Title: Akkermansia muciniphila Amuc_0691 (Thioredoxin)

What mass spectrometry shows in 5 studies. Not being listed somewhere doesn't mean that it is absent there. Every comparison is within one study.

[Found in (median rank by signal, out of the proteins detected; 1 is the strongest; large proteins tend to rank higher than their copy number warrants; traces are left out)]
- cultured cells | no. 190 of 710 (3 studies, 190 to 410)
- feces (Mus musculus with Bacteroides caecimuris with Akkermansia muciniphila) | no. 2400 of 3900 (1 study)

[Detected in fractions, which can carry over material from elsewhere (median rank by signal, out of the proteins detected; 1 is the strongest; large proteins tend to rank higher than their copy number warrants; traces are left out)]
- cultured cells, EV-free supernatant | no. 130 of 1000 (1 study)

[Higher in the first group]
- feces of gnotobiotic mice colonized with Bacteroides caecimuris | added Akkermansia muciniphila vs Bacteroides caecimuris alone, in control mice | quantified only in wild type, +Akkermansia (n=6)
- feces of gnotobiotic mice colonized with Bacteroides caecimuris | added Akkermansia muciniphila vs Bacteroides caecimuris alone, in Hsp60-deleted mice | quantified only in Hsp60 deletion, +Akkermansia (n=6)

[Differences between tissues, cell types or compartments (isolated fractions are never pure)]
- secreted fractions of Akkermansia muciniphila culture medium | extracellular vesicles vs EV-free supernatant | 24x lower (n=3)